STOX1 – Storkhead-box protein 1, Homo sapiens

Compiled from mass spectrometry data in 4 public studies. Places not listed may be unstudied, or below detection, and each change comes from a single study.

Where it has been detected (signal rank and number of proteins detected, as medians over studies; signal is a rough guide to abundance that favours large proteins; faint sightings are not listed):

- iPSC-derived neural stem cells (Homo sapiens with Dengue virus)	no. 310 of 1500 (1 study)
- iPSC-derived neural stem cells	no. 320 of 1500 (1 study)
- iPSC-derived neural stem cells (Homo sapiens with Zika virus)	no. 320 of 1500 (1 study)
- MDA-MB-468 cells	no. 6700 of 11000 (1 study)

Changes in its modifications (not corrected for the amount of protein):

- S864 phosphorylation (Q6ZVD7): human DLD-1 cells; 10% serum (10 min) vs untreated: 3.7-fold higher (n=4)
- S864 phosphorylation (Q6ZVD7): human HaCaT cells; 10% serum (10 min) vs untreated: 3.2-fold higher (n=4)
- S864 phosphorylation (Q6ZVD7): human hepatocellular carcinoma cells, phosphopeptide-enriched; glucagon vs vehicle: 3.1-fold higher (n=4)